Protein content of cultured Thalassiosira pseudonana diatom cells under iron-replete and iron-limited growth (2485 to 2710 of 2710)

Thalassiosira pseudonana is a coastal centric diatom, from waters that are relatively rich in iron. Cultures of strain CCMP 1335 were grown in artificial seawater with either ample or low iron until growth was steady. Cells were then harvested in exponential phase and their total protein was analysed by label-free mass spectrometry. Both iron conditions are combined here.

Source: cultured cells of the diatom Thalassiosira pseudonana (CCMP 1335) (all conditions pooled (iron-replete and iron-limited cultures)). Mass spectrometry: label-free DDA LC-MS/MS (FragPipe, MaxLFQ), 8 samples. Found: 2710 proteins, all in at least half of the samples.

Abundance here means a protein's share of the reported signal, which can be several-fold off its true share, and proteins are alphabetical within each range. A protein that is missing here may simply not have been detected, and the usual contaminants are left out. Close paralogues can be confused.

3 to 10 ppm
• ALD3, Aldehyde dehydrogenase
• cul1, Cullin family-like protein
• DHC1_2, Cytoplasmic dynein heavy chain-like protein
• GALE2, UDP-glucose 4-epimerase
• NTT6, ADP,ATP carrier protein
• RPB1, DNA-directed RNA polymerase subunit
• RPB21, DNA-directed RNA polymerase subunit beta
• RT5, RT5, ribosomal protein 5
• THAPSDRAFT_10541, methylmalonate-semialdehyde dehydrogenase (CoA acylating)
• THAPSDRAFT_10612, Rhodanese domain-containing protein
• THAPSDRAFT_10659, NAD(P)-binding protein
• THAPSDRAFT_1136, Tetratricopeptide repeat protein
• THAPSDRAFT_11713, t-SNARE coiled-coil homology domain-containing protein
• THAPSDRAFT_11739, Uncharacterized protein
• THAPSDRAFT_12031, Uncharacterized protein
• THAPSDRAFT_1280, F-box domain-containing protein
• THAPSDRAFT_14597, Atp-depedent helicase
• THAPSDRAFT_1696, WW domain-containing protein
• THAPSDRAFT_1704, Anion-transporting ATPase-like domain-containing protein
• THAPSDRAFT_17600, J domain-containing protein
• THAPSDRAFT_17747, Ribosomal protein L18e/L15P domain-containing protein
• THAPSDRAFT_18091, Phospholipase
• THAPSDRAFT_19553, PX domain-containing protein
• THAPSDRAFT_2017, Helicase-associated domain-containing protein
• THAPSDRAFT_20589, MalT-like TPR region domain-containing protein
• THAPSDRAFT_20647, CS domain-containing protein
• THAPSDRAFT_20678, Bifunctional lysine-specific demethylase and histidyl-hydroxylase
• THAPSDRAFT_20845, Uncharacterized protein
• THAPSDRAFT_20921, Peptidase M50 domain-containing protein
• THAPSDRAFT_20953, Peptidase S1 domain-containing protein
• THAPSDRAFT_21027, DDT domain-containing protein
• THAPSDRAFT_21145, Uncharacterized protein
• THAPSDRAFT_21165, Uncharacterized protein
• THAPSDRAFT_21203, SET domain-containing protein
• THAPSDRAFT_21248, RRM domain-containing protein
• THAPSDRAFT_21284, CCT domain-containing protein
• THAPSDRAFT_21291, Uncharacterized protein
• THAPSDRAFT_21346, GH26 domain-containing protein
• THAPSDRAFT_21411, LNR domain-containing protein
• THAPSDRAFT_21415, Uncharacterized protein
• THAPSDRAFT_21434, DRTGG domain-containing protein
• THAPSDRAFT_21460, Ubiquitin carboxyl-terminal hydrolase
• THAPSDRAFT_21549, Uncharacterized protein
• THAPSDRAFT_21676, DUF2252 domain-containing protein
• THAPSDRAFT_21788, Uncharacterized protein
• THAPSDRAFT_21819, PX domain-containing protein
• THAPSDRAFT_2182, DNA damage-binding protein 1
• THAPSDRAFT_21896, Thioredoxin domain-containing protein
• THAPSDRAFT_21918, Band 7 domain-containing protein
• THAPSDRAFT_21931, Sulfotransferase domain-containing protein
• THAPSDRAFT_22002, LNR domain-containing protein
• THAPSDRAFT_22044, Uncharacterized protein
• THAPSDRAFT_22121, Gamma-soluble NSF attachment protein
• THAPSDRAFT_22140, Uncharacterized protein
• THAPSDRAFT_22243, Uncharacterized protein
• THAPSDRAFT_22265, Conserved oligomeric Golgi complex subunit 5
• THAPSDRAFT_22405, Cytochrome b5 heme-binding domain-containing protein
• THAPSDRAFT_22568, Rhodanese domain-containing protein
• THAPSDRAFT_22657, Thioredoxin domain-containing protein
• THAPSDRAFT_22667, Uncharacterized protein
• THAPSDRAFT_22846, Methyltransferase FkbM domain-containing protein
• THAPSDRAFT_22848, Histidine kinase
• THAPSDRAFT_22862, Uncharacterized protein
• THAPSDRAFT_22886, Clu domain-containing protein
• THAPSDRAFT_23058, DNA polymerase delta small subunit
• THAPSDRAFT_23196, RRM domain-containing protein
• THAPSDRAFT_23207, Bromo domain-containing protein
• THAPSDRAFT_23208, BHLH domain-containing protein
• THAPSDRAFT_23218, RRM domain-containing protein
• THAPSDRAFT_23240, Uncharacterized protein
• THAPSDRAFT_23675, Uncharacterized protein
• THAPSDRAFT_23719, Uncharacterized protein
• THAPSDRAFT_23728, Uncharacterized protein
• THAPSDRAFT_23828, Uncharacterized protein
• THAPSDRAFT_2399, Strictosidine synthase conserved region domain-containing protein
• THAPSDRAFT_24016, Uncharacterized protein
• THAPSDRAFT_24035, USP domain-containing protein
• THAPSDRAFT_24038, SET domain-containing protein
• THAPSDRAFT_24090, Uncharacterized protein
• THAPSDRAFT_24125, Calcineurin-like phosphoesterase domain-containing protein
• THAPSDRAFT_24152, Arginine n-methyltransferase-like protein
• THAPSDRAFT_24273, Uncharacterized protein
• THAPSDRAFT_24333, SCD domain-containing protein
• THAPSDRAFT_2441, dTMP kinase
• THAPSDRAFT_24486, Uncharacterized protein
• THAPSDRAFT_2484, Prolyl 4-hydroxylase alpha subunit Fe(2+) 2OG dioxygenase domain-containing protein
• THAPSDRAFT_24855, Uncharacterized protein
• THAPSDRAFT_24897, Apextrin C-terminal domain-containing protein
• THAPSDRAFT_24977, Apoptosis-antagonizing transcription factor C-terminal domain-containing protein
• THAPSDRAFT_2505, Peptidase C14 caspase domain-containing protein
• THAPSDRAFT_25080, Uncharacterized protein
• THAPSDRAFT_25100, Plastid lipid-associated protein/fibrillin conserved domain-containing protein
• THAPSDRAFT_25102, Uncharacterized protein
• THAPSDRAFT_25635, Uncharacterized protein
• THAPSDRAFT_260852, LarC family nickel insertion protein
• THAPSDRAFT_260885, prephenate dehydratase
• THAPSDRAFT_260965, Uncharacterized protein
• THAPSDRAFT_261284, Aldo/keto reductase
• THAPSDRAFT_26140, JAB1/MPN/MOV34 metalloenzyme domain-containing protein
• THAPSDRAFT_261527, Rag-type gtp-binding protein
• THAPSDRAFT_261569, RRM domain-containing protein
• THAPSDRAFT_261589, Peptidase S49 domain-containing protein
• THAPSDRAFT_262047, Ubiquitin activating enzyme
• THAPSDRAFT_262751, Uncharacterized protein
• THAPSDRAFT_26293, Malate synthase
• THAPSDRAFT_263536, Fe2OG dioxygenase domain-containing protein
• THAPSDRAFT_263566, Carbohydrate kinase PfkB domain-containing protein
• THAPSDRAFT_263655, FAD dependent oxidoreductase domain-containing protein
• THAPSDRAFT_264339, Steroid binding protein 2
• THAPSDRAFT_264365, proline--tRNA ligase
• THAPSDRAFT_264387, Polysaccharide biosynthesis protein C-terminal domain-containing protein
• THAPSDRAFT_264773, ABC transporter
• THAPSDRAFT_268256, Probable phosphoribosyl-amp cyclohydrolase
• THAPSDRAFT_268346, RNA polymerase-associated protein CTR9
• THAPSDRAFT_268398, glycine--tRNA ligase
• THAPSDRAFT_268615, Dehydrogenase
• THAPSDRAFT_268880, WD40-repeat protein
• THAPSDRAFT_269710, Dihydropteridine reductase
• THAPSDRAFT_270295, Glutaredoxin domain-containing protein
• THAPSDRAFT_270389, phosphoribosylaminoimidazolesuccinocarboxamide synthase
• THAPSDRAFT_27564, chorismate mutase
• THAPSDRAFT_27922, CAP-Gly domain-containing protein
• THAPSDRAFT_283, Bis(5'-adenosyl)-triphosphatase
• THAPSDRAFT_2846, Glycerate dehydrogenase and hydroxypyruvate reductase-like protein
• THAPSDRAFT_2855, Uncharacterized protein
• THAPSDRAFT_29183, (R)-citramalate synthase
• THAPSDRAFT_30620, Cyclopropane-fatty-acyl-phospholipid synthase
• THAPSDRAFT_3107, AB hydrolase-1 domain-containing protein
• THAPSDRAFT_3142, Mitochondrial carrier-like protein
• THAPSDRAFT_32098, histone deacetylase
• THAPSDRAFT_32226, Uncharacterized protein
• THAPSDRAFT_32261, DUF2237 domain-containing protein
• THAPSDRAFT_3241, HTH CENPB-type domain-containing protein
• THAPSDRAFT_3261, PH domain-containing protein
• THAPSDRAFT_33044, Lysine--tRNA ligase
• THAPSDRAFT_34006, SAM-dependent MTase RsmB/NOP-type domain-containing protein
• THAPSDRAFT_34059, Calcium-dependent protein kinase
• THAPSDRAFT_3500, Exostosin GT47 domain-containing protein
• THAPSDRAFT_35059, Myosin motor domain-containing protein
• THAPSDRAFT_354, RNA helicase
• THAPSDRAFT_3564, THH1/TOM1/TOM3 domain-containing protein
• THAPSDRAFT_36053, Protein kinase domain-containing protein
• THAPSDRAFT_36368, Cytosol aminopeptidase domain-containing protein
• THAPSDRAFT_36372, Serine threonine protein kinase
• THAPSDRAFT_36673, FAD/NAD(P)-binding domain-containing protein
• THAPSDRAFT_36928, Uncharacterized protein
• THAPSDRAFT_37374, tRNA pseudouridine(55) synthase
• THAPSDRAFT_37472, CCR4-Not complex component Not1 C-terminal domain-containing protein
• THAPSDRAFT_37592, Protein kinase domain-containing protein
• THAPSDRAFT_37944, Selenoprotein O
• THAPSDRAFT_39864, Atp-dependent RNA helicase
• THAPSDRAFT_40978, Matrin-type domain-containing protein
• THAPSDRAFT_41106, Cell cycle control protein cwf4
• THAPSDRAFT_4192, Intimal thickness related receptor IRP domain-containing protein
• THAPSDRAFT_42074, Threonine dehydratase
• THAPSDRAFT_42282, RNA helicase
• THAPSDRAFT_42965, Fad-linked oxidase
• THAPSDRAFT_4438, Uncharacterized protein
• THAPSDRAFT_4455, UDENN domain-containing protein
• THAPSDRAFT_4456, AB hydrolase-1 domain-containing protein
• THAPSDRAFT_4501, GOLD domain-containing protein
• THAPSDRAFT_5147, Uncharacterized protein
• THAPSDRAFT_5185, PCI domain-containing protein
• THAPSDRAFT_5256, Inward rectifier potassium channel C-terminal domain-containing protein
• THAPSDRAFT_5276, NADP-dependent oxidoreductase domain-containing protein
• THAPSDRAFT_5504, Uncharacterized protein
• THAPSDRAFT_5824, GRAM domain-containing protein
• THAPSDRAFT_6045, Nicastrin
• THAPSDRAFT_6233, Uncharacterized protein
• THAPSDRAFT_6253, SET domain-containing protein
• THAPSDRAFT_6372, Chitin-binding type-2 domain-containing protein
• THAPSDRAFT_6401, Transmembrane protein 186
• THAPSDRAFT_6416, Cytidyltransferase-like domain-containing protein
• THAPSDRAFT_7830, G-protein coupled receptors family 3 profile domain-containing protein
• THAPSDRAFT_7839, G-protein coupled receptors family 3 profile domain-containing protein
• THAPSDRAFT_8122, STI1 domain-containing protein
• THAPSDRAFT_8672, NAD(P)-binding domain-containing protein
• THAPSDRAFT_8836, Uncharacterized protein
• THAPSDRAFT_8998, Nicotinamide N-methyltransferase
• THAPSDRAFT_9036, Uncharacterized protein
• THAPSDRAFT_9108, U4/U6 small nuclear ribonucleoprotein Prp3
• THAPSDRAFT_912, HMG box domain-containing protein
• THAPSDRAFT_9186, Sulfotransferase domain-containing protein
• THAPSDRAFT_9404, Uncharacterized protein
• THAPSDRAFT_9463, Uncharacterized protein
• THAPSDRAFT_9497, Uncharacterized protein
• THAPSDRAFT_9591, THO complex subunit 1
• THAPSDRAFT_9772, DNA topoisomerase
• THAPSDRAFT_bd1155, Glutamate--cysteine ligase
• THAPSDRAFT_bd1193, Uncharacterized protein
• THAPSDRAFT_bd1875, CID domain-containing protein
• THAPSDRAFT_bd804, Calcyclin-binding protein
• THAPS_10878, GRIP domain-containing protein
• THAPS_10972, Methyltransferase type 12 domain-containing protein
• THAPS_23428, Nucleotide-diphospho-sugar transferase domain-containing protein
• THAPS_23469, Plus3 domain-containing protein
• THAPS_23472, DUF4604 domain-containing protein
• THAPS_23517, Sulfatase N-terminal domain-containing protein
• THAPS_23524, PH domain-containing protein
• THAPS_23550, Methyltransferase domain-containing protein
• THAPS_23601, Uncharacterized protein
• THAPS_23645, ubiquitinyl hydrolase 1
• THAPS_25320, Uncharacterized protein
• THAPS_25350, Uncharacterized protein
• THAPS_263182, Uncharacterized protein
• THAPS_35224, Aldo/keto reductase
• THAPS_35523, Isocitrate lyase
• THAPS_35527, CTP synthase
• THAPS_38051, 6-phosphofructo-2-kinase domain-containing protein
• THAPS_41425, malate dehydrogenase
• THAPS_6673, Cas1p 10 TM acyl transferase domain-containing protein
• THAPS_6734, C-type lectin domain-containing protein
• THAPS_6896, Chalcone isomerase domain-containing protein
• THAPS_6914, Uncharacterized protein
• THAPS_6988, aspartate--tRNA ligase
• THAPS_7292, Uncharacterized protein
• UBA2, Ubiquitin activating enzyme 2
• ycf88, Uncharacterized protein

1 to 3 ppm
• THAPSDRAFT_15226, diphosphomevalonate decarboxylase
• THAPSDRAFT_21070, PPIase cyclophilin-type domain-containing protein
• THAPSDRAFT_22212, NUC153 domain-containing protein
• THAPSDRAFT_22960, Uncharacterized protein
• THAPSDRAFT_25604, UBR-type domain-containing protein
• THAPSDRAFT_33312, NnrU domain-containing protein
• THAPSDRAFT_7554, Uncharacterized protein
• THAPS_7079, Ankyrin repeat protein